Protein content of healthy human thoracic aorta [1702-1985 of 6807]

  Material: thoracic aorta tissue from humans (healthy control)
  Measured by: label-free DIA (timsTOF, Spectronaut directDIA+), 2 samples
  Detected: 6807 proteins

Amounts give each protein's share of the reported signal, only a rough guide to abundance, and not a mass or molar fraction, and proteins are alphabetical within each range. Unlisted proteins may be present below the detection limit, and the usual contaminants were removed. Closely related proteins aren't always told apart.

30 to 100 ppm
{"Gene": "A0A2R8YDH4", "Name": "Tight junction protein ZO-2"}
{"Gene": "ABHD14B", "Name": "Putative protein-lysine deacylase ABHD14B"}
{"Gene": "ABLIM3", "Name": "Actin-binding LIM protein 3"}
{"Gene": "ACAA1", "Name": "3-ketoacyl-CoA thiolase, peroxisomal"}
{"Gene": "ACADL", "Name": "Long-chain specific acyl-CoA dehydrogenase, mitochondrial"}
{"Gene": "ACOX2", "Name": "Peroxisomal acyl-coenzyme A oxidase 2"}
{"Gene": "ACSL4", "Name": "Long-chain-fatty-acid--CoA ligase 4"}
{"Gene": "ADAM10", "Name": "Disintegrin and metalloproteinase domain-containing protein 10"}
{"Gene": "ADAM9", "Name": "Disintegrin and metalloproteinase domain-containing protein 9"}
{"Gene": "ADSS2", "Name": "Adenylosuccinate synthetase isozyme 2"}
{"Gene": "AIFM2", "Name": "Ferroptosis suppressor protein 1"}
{"Gene": "AIG1", "Name": "Androgen-induced gene 1 protein"}
{"Gene": "AIMP2", "Name": "Aminoacyl tRNA synthase complex-interacting multifunctional protein 2"}
{"Gene": "AK4", "Name": "Adenylate kinase 4, mitochondrial"}
{"Gene": "ALDH1L2", "Name": "Mitochondrial 10-formyltetrahydrofolate dehydrogenase"}
{"Gene": "ALDH5A1", "Name": "Succinate-semialdehyde dehydrogenase, mitochondrial"}
{"Gene": "ANGPTL2", "Name": "Angiopoietin-related protein 2"}
{"Gene": "ANP32A", "Name": "Acidic leucine-rich nuclear phosphoprotein 32 family member A"}
{"Gene": "AP1M1", "Name": "AP-1 complex subunit mu-1"}
{"Gene": "API5", "Name": "Apoptosis inhibitor 5"}
{"Gene": "ARL1", "Name": "ADP-ribosylation factor-like protein 1"}
{"Gene": "ARL3", "Name": "ADP-ribosylation factor-like protein 3"}
{"Gene": "ATP5PD", "Name": "ATP synthase peripheral stalk subunit d, mitochondrial"}
{"Gene": "ATP6AP1", "Name": "V-type proton ATPase subunit S1"}
{"Gene": "ATP6V1E1", "Name": "V-type proton ATPase subunit E 1"}
{"Gene": "BAG2", "Name": "BAG family molecular chaperone regulator 2"}
{"Gene": "BAG3", "Name": "BAG family molecular chaperone regulator 3"}
{"Gene": "BAX", "Name": "Apoptosis regulator BAX"}
{"Gene": "BCS1L", "Name": "Mitochondrial chaperone BCS1"}
{"Gene": "C2", "Name": "Complement C2"}
{"Gene": "C8orf82", "Name": "UPF0598 protein C8orf82"}
{"Gene": "CACYBP", "Name": "Calcyclin-binding protein"}
{"Gene": "CAPN5", "Name": "Calpain-5"}
{"Gene": "CAPRIN1", "Name": "Caprin-1"}
{"Gene": "CBR4", "Name": "3-oxoacyl-[acyl-carrier-protein] reductase"}
{"Gene": "CD40", "Name": "Tumor necrosis factor receptor superfamily member 5"}
{"Gene": "CD58", "Name": "Lymphocyte function-associated antigen 3"}
{"Gene": "CDC42BPA", "Name": "Serine/threonine-protein kinase MRCK alpha"}
{"Gene": "CDC5L", "Name": "Cell division cycle 5-like protein"}
{"Gene": "CDH1", "Name": "Cadherin-1"}
{"Gene": "CDH2", "Name": "Cadherin-2"}
{"Gene": "CHMP1A", "Name": "Charged multivesicular body protein 1a"}
{"Gene": "CHMP4B", "Name": "Charged multivesicular body protein 4b"}
{"Gene": "CKM", "Name": "Creatine kinase M-type"}
{"Gene": "CLIC5", "Name": "Chloride intracellular channel protein 5"}
{"Gene": "CMBL", "Name": "Carboxymethylenebutenolidase homolog"}
{"Gene": "COL4A4", "Name": "Collagen alpha-4(IV) chain"}
{"Gene": "COQ6", "Name": "Ubiquinone biosynthesis monooxygenase COQ6, mitochondrial"}
{"Gene": "COQ8A", "Name": "Atypical kinase COQ8A, mitochondrial"}
{"Gene": "CPB2", "Name": "Carboxypeptidase B2"}
{"Gene": "CSE1L", "Name": "Exportin-2"}
{"Gene": "CSK", "Name": "Tyrosine-protein kinase CSK"}
{"Gene": "CTPS1", "Name": "CTP synthase 1"}
{"Gene": "CTSC", "Name": "Dipeptidyl peptidase 1"}
{"Gene": "CUL5", "Name": "Cullin-5"}
{"Gene": "CXCL14", "Name": "C-X-C motif chemokine 14"}
{"Gene": "DDX6", "Name": "Probable ATP-dependent RNA helicase DDX6"}
{"Gene": "DGLUCY", "Name": "D-glutamate cyclase, mitochondrial"}
{"Gene": "DHRS1", "Name": "Dehydrogenase/reductase SDR family member 1"}
{"Gene": "DHRS4", "Name": "Dehydrogenase/reductase SDR family member 4"}
{"Gene": "DNAJB1", "Name": "DnaJ homolog subfamily B member 1"}
{"Gene": "DNM1L", "Name": "Dynamin-1-like protein"}
{"Gene": "DNPH1", "Name": "5-hydroxymethyl-dUMP N-hydrolase"}
{"Gene": "DPAGT1", "Name": "UDP-N-acetylglucosamine--dolichyl-phosphate N-acetylglucosaminephosphotransferase"}
{"Gene": "DPYD", "Name": "Dihydropyrimidine dehydrogenase [NADP(+)]"}
{"Gene": "DYNC1I2", "Name": "Cytoplasmic dynein 1 intermediate chain 2"}
{"Gene": "DYNLL1", "Name": "Dynein light chain 1, cytoplasmic"}
{"Gene": "DYSF", "Name": "Dysferlin"}
{"Gene": "ECI2", "Name": "Enoyl-CoA delta isomerase 2"}
{"Gene": "EEA1", "Name": "Early endosome antigen 1"}
{"Gene": "EFNB1", "Name": "Ephrin-B1"}
{"Gene": "EGFL7", "Name": "Epidermal growth factor-like protein 7"}
{"Gene": "EIF1AY", "Name": "Eukaryotic translation initiation factor 1A, Y-chromosomal"}
{"Gene": "EIF4G2", "Name": "Eukaryotic translation initiation factor 4 gamma 2"}
{"Gene": "ENG", "Name": "Endoglin"}
{"Gene": "ENPP1", "Name": "Ectonucleotide pyrophosphatase/phosphodiesterase family member 1"}
{"Gene": "EPX", "Name": "Eosinophil peroxidase"}
{"Gene": "ERG28", "Name": "Ergosterol biosynthetic protein 28 homolog"}
{"Gene": "ERO1A", "Name": "ERO1-like protein alpha"}
{"Gene": "ESAM", "Name": "Endothelial cell-selective adhesion molecule"}
{"Gene": "EXOC5", "Name": "Exocyst complex component 5"}
{"Gene": "FAM3C", "Name": "Protein FAM3C"}
{"Gene": "FARSA", "Name": "Phenylalanine--tRNA ligase alpha subunit"}
{"Gene": "FAU", "Name": "Ubiquitin-like FUBI-ribosomal protein eS30 fusion protein"}
{"Gene": "FDXR", "Name": "NADPH:adrenodoxin oxidoreductase, mitochondrial"}
{"Gene": "FECH", "Name": "Ferrochelatase, mitochondrial"}
{"Gene": "FILIP1", "Name": "Filamin-A-interacting protein 1"}
{"Gene": "FKBP4", "Name": "Peptidyl-prolyl cis-trans isomerase FKBP4"}
{"Gene": "FTH1", "Name": "Ferritin heavy chain"}
{"Gene": "FUS", "Name": "RNA-binding protein FUS"}
{"Gene": "FYN", "Name": "Tyrosine-protein kinase Fyn"}
{"Gene": "GALNT2", "Name": "Polypeptide N-acetylgalactosaminyltransferase 2"}
{"Gene": "GARS1", "Name": "Glycine--tRNA ligase"}
{"Gene": "GART", "Name": "Trifunctional purine biosynthetic protein adenosine-3"}
{"Gene": "GBP1", "Name": "Guanylate-binding protein 1"}
{"Gene": "GFUS", "Name": "GDP-L-fucose synthase"}
{"Gene": "GGH", "Name": "Gamma-glutamyl hydrolase"}
{"Gene": "GIMAP4", "Name": "GTPase IMAP family member 4"}
{"Gene": "GMDS", "Name": "GDP-mannose 4,6 dehydratase"}
{"Gene": "GNAO1", "Name": "Guanine nucleotide-binding protein G(o) subunit alpha"}
{"Gene": "GNAT1", "Name": "Guanine nucleotide-binding protein G(t) subunit alpha-1"}
{"Gene": "HCFC1", "Name": "Host cell factor 1"}
{"Gene": "HEXA", "Name": "Beta-hexosaminidase subunit alpha"}
{"Gene": "HLA-C", "Name": "HLA class I histocompatibility antigen, C alpha chain"}
{"Gene": "HMGCL", "Name": "Hydroxymethylglutaryl-CoA lyase, mitochondrial"}
{"Gene": "HNRNPUL1", "Name": "Heterogeneous nuclear ribonucleoprotein U-like protein 1"}
{"Gene": "HTRA2", "Name": "Serine protease HTRA2, mitochondrial"}
{"Gene": "IARS1", "Name": "Isoleucine--tRNA ligase, cytoplasmic"}
{"Gene": "ICAM2", "Name": "Intercellular adhesion molecule 2"}
{"Gene": "IGHV2-26", "Name": "Immunoglobulin heavy variable 2-26"}
{"Gene": "IGKV1-39/IGKV1D-39", "Name": "Immunoglobulin kappa variable 1-39"}
{"Gene": "IGKV2D-29/IGKV2-29", "Name": "Immunoglobulin kappa variable 2D-29"}
{"Gene": "IGLV3-10", "Name": "Immunoglobulin lambda variable 3-10"}
{"Gene": "IMPDH", "Name": "Inosine-5'-monophosphate dehydrogenase"}
{"Gene": "INF2", "Name": "Inverted formin-2"}
{"Gene": "ISLR", "Name": "Immunoglobulin superfamily containing leucine-rich repeat protein"}
{"Gene": "ITGB3", "Name": "Integrin beta-3"}
{"Gene": "ITGB4", "Name": "Integrin beta-4"}
{"Gene": "JPH2", "Name": "Junctophilin-2"}
{"Gene": "KHDRBS1", "Name": "KH domain-containing, RNA-binding, signal transduction-associated protein 1"}
{"Gene": "KTN1", "Name": "Kinectin"}
{"Gene": "LCN2", "Name": "Neutrophil gelatinase-associated lipocalin"}
{"Gene": "LDHD", "Name": "Probable D-lactate dehydrogenase, mitochondrial"}
{"Gene": "LEO1", "Name": "RNA polymerase-associated protein LEO1"}
{"Gene": "LIMA1", "Name": "LIM domain and actin-binding protein 1"}
{"Gene": "LIN7A", "Name": "Protein lin-7 homolog A"}
{"Gene": "LPCAT3", "Name": "Lysophospholipid acyltransferase 5"}
{"Gene": "LRRFIP1", "Name": "Leucine-rich repeat flightless-interacting protein 1"}
{"Gene": "LUC7L2", "Name": "Putative RNA-binding protein Luc7-like 2"}
{"Gene": "MAGOH", "Name": "Protein mago nashi homolog"}
{"Gene": "MB", "Name": "Myoglobin"}
{"Gene": "MBNL1", "Name": "Muscleblind-like protein 1"}
{"Gene": "ME3", "Name": "NADP-dependent malic enzyme, mitochondrial"}
{"Gene": "MECR", "Name": "Enoyl-[acyl-carrier-protein] reductase, mitochondrial"}
{"Gene": "MEGF6", "Name": "Multiple epidermal growth factor-like domains protein 6"}
{"Gene": "MFSD1", "Name": "Lysosomal dipeptide transporter MFSD1"}
{"Gene": "MIF", "Name": "Macrophage migration inhibitory factor"}
{"Gene": "MMAB", "Name": "Corrinoid adenosyltransferase MMAB"}
{"Gene": "MPP1", "Name": "55 kDa erythrocyte membrane protein"}
{"Gene": "MPST", "Name": "3-mercaptopyruvate sulfurtransferase"}
{"Gene": "MRC2", "Name": "C-type mannose receptor 2"}
{"Gene": "MSRB3", "Name": "Methionine-R-sulfoxide reductase B3"}
{"Gene": "MT-CO3", "Name": "Cytochrome c oxidase subunit 3"}
{"Gene": "MT-CYB", "Name": "Cytochrome b"}
{"Gene": "MT-ND4", "Name": "NADH-ubiquinone oxidoreductase chain 4"}
{"Gene": "MTDH", "Name": "Protein LYRIC"}
{"Gene": "NANS", "Name": "N-acetylneuraminate-9-phosphate synthase"}
{"Gene": "NAXD", "Name": "ATP-dependent (S)-NAD(P)H-hydrate dehydratase"}
{"Gene": "NCAM1", "Name": "Neural cell adhesion molecule 1"}
{"Gene": "NCKAP1L", "Name": "Nck-associated protein 1-like"}
{"Gene": "NDRG3", "Name": "Protein NDRG3"}
{"Gene": "NDUFA11", "Name": "NADH dehydrogenase [ubiquinone] 1 alpha subcomplex subunit 11"}
{"Gene": "NDUFA7", "Name": "NADH dehydrogenase [ubiquinone] 1 alpha subcomplex subunit 7"}
{"Gene": "NDUFB5", "Name": "NADH dehydrogenase [ubiquinone] 1 beta subcomplex subunit 5, mitochondrial"}
{"Gene": "NDUFB6", "Name": "NADH dehydrogenase [ubiquinone] 1 beta subcomplex subunit 6"}
{"Gene": "NFKB1", "Name": "Nuclear factor NF-kappa-B p105 subunit"}
{"Gene": "NME3", "Name": "Nucleoside diphosphate kinase 3"}
{"Gene": "NOP56", "Name": "Nucleolar protein 56"}
{"Gene": "NOP58", "Name": "Nucleolar protein 58"}
{"Gene": "NOTCH3", "Name": "Neurogenic locus notch homolog protein 3"}
{"Gene": "NUCKS1", "Name": "Nuclear ubiquitous casein and cyclin-dependent kinase substrate 1"}
{"Gene": "NUDT5", "Name": "ADP-sugar pyrophosphatase"}
{"Gene": "NUTF2", "Name": "Nuclear transport factor 2"}
{"Gene": "OAT", "Name": "Ornithine aminotransferase, mitochondrial"}
{"Gene": "OSTC", "Name": "Oligosaccharyltransferase complex subunit OSTC"}
{"Gene": "OXSR1", "Name": "Serine/threonine-protein kinase OSR1"}
{"Gene": "PACSIN3", "Name": "Protein kinase C and casein kinase substrate in neurons protein 3"}
{"Gene": "PAK2", "Name": "Serine/threonine-protein kinase PAK 2"}
{"Gene": "PCYT2", "Name": "Ethanolamine-phosphate cytidylyltransferase"}
{"Gene": "PDHX", "Name": "Pyruvate dehydrogenase protein X component, mitochondrial"}
{"Gene": "PGAM5", "Name": "Serine/threonine-protein phosphatase PGAM5, mitochondrial"}
{"Gene": "PGLS", "Name": "6-phosphogluconolactonase"}
{"Gene": "PHYKPL", "Name": "5-phosphohydroxy-L-lysine phospho-lyase"}
{"Gene": "PIN1", "Name": "Peptidyl-prolyl cis-trans isomerase NIMA-interacting 1"}
{"Gene": "PITHD1", "Name": "PITH domain-containing protein 1"}
{"Gene": "PLAA", "Name": "Phospholipase A-2-activating protein"}
{"Gene": "PLEKHO2", "Name": "Pleckstrin homology domain-containing family O member 2"}
{"Gene": "PLGRKT", "Name": "Plasminogen receptor (KT)"}
{"Gene": "PLOD1", "Name": "Procollagen-lysine,2-oxoglutarate 5-dioxygenase 1"}
{"Gene": "PLOD3", "Name": "Multifunctional procollagen lysine hydroxylase and glycosyltransferase LH3"}
{"Gene": "PLPP3", "Name": "Phospholipid phosphatase 3"}
{"Gene": "PLSCR3", "Name": "Phospholipid scramblase 3"}
{"Gene": "PLXNB2", "Name": "Plexin-B2"}
{"Gene": "PPIF", "Name": "Peptidyl-prolyl cis-trans isomerase F, mitochondrial"}
{"Gene": "PPM1B", "Name": "Protein phosphatase 1B"}
{"Gene": "PPP1R14A", "Name": "Protein phosphatase 1 regulatory subunit 14A"}
{"Gene": "PPP1R7", "Name": "Protein phosphatase 1 regulatory subunit 7"}
{"Gene": "PPP2R2A", "Name": "Serine/threonine-protein phosphatase 2A 55 kDa regulatory subunit B alpha isoform"}
{"Gene": "PRDX5", "Name": "Peroxiredoxin-5, mitochondrial"}
{"Gene": "PREB", "Name": "Guanine nucleotide-exchange factor SEC12"}
{"Gene": "PRG2", "Name": "Bone marrow proteoglycan"}
{"Gene": "PRKAG1", "Name": "5'-AMP-activated protein kinase subunit gamma-1"}
{"Gene": "PRKCA", "Name": "Protein kinase C alpha type"}
{"Gene": "PRMT1", "Name": "Protein arginine N-methyltransferase 1"}
{"Gene": "PRPF8", "Name": "Pre-mRNA-processing-splicing factor 8"}
{"Gene": "PRPSAP2", "Name": "Phosphoribosyl pyrophosphate synthase-associated protein 2"}
{"Gene": "PRSS23", "Name": "Serine protease 23"}
{"Gene": "PSMB2", "Name": "Proteasome subunit beta type-2"}
{"Gene": "PSMB3", "Name": "Proteasome subunit beta type-3"}
{"Gene": "PSMD2", "Name": "26S proteasome non-ATPase regulatory subunit 2"}
{"Gene": "PSMD4", "Name": "26S proteasome non-ATPase regulatory subunit 4"}
{"Gene": "PSMD7", "Name": "26S proteasome non-ATPase regulatory subunit 7"}
{"Gene": "PTGES2", "Name": "Prostaglandin E synthase 2"}
{"Gene": "PTGFRN", "Name": "Prostaglandin F2 receptor negative regulator"}
{"Gene": "PTPRC", "Name": "Receptor-type tyrosine-protein phosphatase C"}
{"Gene": "PTPRS", "Name": "Receptor-type tyrosine-protein phosphatase S"}
{"Gene": "PYGM", "Name": "Glycogen phosphorylase, muscle form"}
{"Gene": "QARS1", "Name": "Glutamine--tRNA ligase"}
{"Gene": "RAB13", "Name": "Ras-related protein Rab-13"}
{"Gene": "RAB9A", "Name": "Ras-related protein Rab-9A"}
{"Gene": "RASIP1", "Name": "Ras-interacting protein 1"}
{"Gene": "RDH11", "Name": "Retinol dehydrogenase 11"}
{"Gene": "RFT1", "Name": "Man(5)GlcNAc(2)-PP-dolichol translocation protein RFT1"}
{"Gene": "RHOT1", "Name": "Mitochondrial Rho GTPase 1"}
{"Gene": "RNPS1", "Name": "RNA-binding protein with serine-rich domain 1"}
{"Gene": "RPS10", "Name": "Small ribosomal subunit protein eS10"}
{"Gene": "RPS10-NUDT3", "Name": "Small ribosomal subunit protein eS10"}
{"Gene": "RRAD", "Name": "GTP-binding protein RAD"}
{"Gene": "RRAGB", "Name": "Ras-related GTP-binding protein B"}
{"Gene": "RRAGC", "Name": "Ras-related GTP-binding protein C"}
{"Gene": "RTN4IP1", "Name": "NAD(P)H oxidoreductase RTN4IP1, mitochondrial"}
{"Gene": "SAE1", "Name": "SUMO-activating enzyme subunit 1"}
{"Gene": "SAP18", "Name": "Histone deacetylase complex subunit SAP18"}
{"Gene": "SCAMP4", "Name": "Secretory carrier-associated membrane protein 4"}
{"Gene": "SDR39U1", "Name": "Epimerase family protein SDR39U1"}
{"Gene": "SEC11A", "Name": "Signal peptidase complex catalytic subunit SEC11A"}
{"Gene": "SEC23IP", "Name": "SEC23-interacting protein"}
{"Gene": "SEPTIN8", "Name": "Septin-8"}
{"Gene": "SERPINA4", "Name": "Kallistatin"}
{"Gene": "SETD7", "Name": "Histone-lysine N-methyltransferase SETD7"}
{"Gene": "SF3B1", "Name": "Splicing factor 3B subunit 1"}
{"Gene": "SF3B3", "Name": "Splicing factor 3B subunit 3"}
{"Gene": "SFXN1", "Name": "Sideroflexin-1"}
{"Gene": "SH3GLB1", "Name": "Endophilin-B1"}
{"Gene": "SH3GLB2", "Name": "Endophilin-B2"}
{"Gene": "SHMT1", "Name": "Serine hydroxymethyltransferase, cytosolic"}
{"Gene": "SKIC8", "Name": "Superkiller complex protein 8"}
{"Gene": "SLC16A7", "Name": "Monocarboxylate transporter 2"}
{"Gene": "SLC25A23", "Name": "Mitochondrial adenyl nucleotide antiporter SLC25A23"}
{"Gene": "SLC29A1", "Name": "Equilibrative nucleoside transporter 1"}
{"Gene": "SMS", "Name": "Spermine synthase"}
{"Gene": "SNRPB/SNRPN", "Name": "Small nuclear ribonucleoprotein-associated proteins B and B'"}
{"Gene": "SNTB1", "Name": "Beta-1-syntrophin"}
{"Gene": "SNX5", "Name": "Sorting nexin-5"}
{"Gene": "SON", "Name": "Protein SON"}
{"Gene": "SPNS1", "Name": "Protein spinster homolog 1"}
{"Gene": "SPP2", "Name": "Secreted phosphoprotein 24"}
{"Gene": "SPTB", "Name": "Spectrin beta chain, erythrocytic"}
{"Gene": "SPTLC1", "Name": "Serine palmitoyltransferase 1"}
{"Gene": "SRI", "Name": "Sorcin"}
{"Gene": "SRPRB", "Name": "Signal recognition particle receptor subunit beta"}
{"Gene": "STAG1", "Name": "Cohesin subunit SA-1"}
{"Gene": "STAT5B", "Name": "Signal transducer and activator of transcription 5B"}
{"Gene": "STAT6", "Name": "Signal transducer and activator of transcription 6"}
{"Gene": "STX4", "Name": "Syntaxin-4"}
{"Gene": "SUMO3", "Name": "SMT3 suppressor of mif two 3 homolog 3 (Yeast), isoform CRA_d"}
{"Gene": "TAPBPL", "Name": "Tapasin-related protein"}
{"Gene": "TARDBP", "Name": "TAR DNA-binding protein 43"}
{"Gene": "TFG", "Name": "Protein TFG"}
{"Gene": "TGFB1", "Name": "Transforming growth factor beta-1 proprotein"}
{"Gene": "THBD", "Name": "Thrombomodulin"}
{"Gene": "THBS4", "Name": "Thrombospondin-4"}
{"Gene": "TJP1", "Name": "Tight junction protein 1"}
{"Gene": "TMCO1", "Name": "Calcium load-activated calcium channel"}
{"Gene": "TMEM119", "Name": "Transmembrane protein 119"}
{"Gene": "TMEM33", "Name": "Transmembrane protein 33"}
{"Gene": "TOP1", "Name": "DNA topoisomerase 1"}
{"Gene": "TOR1AIP2", "Name": "Torsin-1A-interacting protein 2"}
{"Gene": "TPP2", "Name": "Tripeptidyl-peptidase 2"}
{"Gene": "TPT1", "Name": "Translationally-controlled tumor protein"}
{"Gene": "TRARG1", "Name": "Trafficking regulator of GLUT4 1"}
{"Gene": "TUBA1C", "Name": "Tubulin alpha chain"}
{"Gene": "TWF2", "Name": "Twinfilin-2"}
{"Gene": "TXNDC17", "Name": "Thioredoxin domain-containing protein 17"}
{"Gene": "TXNRD2", "Name": "Thioredoxin reductase 2, mitochondrial"}
{"Gene": "UBE2H", "Name": "Ubiquitin-conjugating enzyme E2 H"}
{"Gene": "UBE2N", "Name": "Ubiquitin-conjugating enzyme E2 N"}
{"Gene": "VAPA", "Name": "Vesicle-associated membrane protein-associated protein A"}
{"Gene": "VEGFB", "Name": "Vascular endothelial growth factor B"}
{"Gene": "VPS13C", "Name": "Intermembrane lipid transfer protein VPS13C"}
{"Gene": "VPS52", "Name": "Vacuolar protein sorting-associated protein 52 homolog"}
{"Gene": "WBP2", "Name": "WW domain-binding protein 2"}
{"Gene": "YBX3", "Name": "Y-box-binding protein 3"}
{"Gene": "ZMPSTE24", "Name": "CAAX prenyl protease 1 homolog"}